== 2,2-Dimethyladipic acid ==

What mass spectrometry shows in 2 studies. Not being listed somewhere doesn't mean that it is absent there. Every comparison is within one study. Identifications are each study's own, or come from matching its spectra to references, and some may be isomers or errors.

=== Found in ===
- feces (Homo sapiens) [1 study]
- feces (Mus musculus) [1 study]
- feces (Mus musculus with Limosilactobacillus reuteri) [1 study]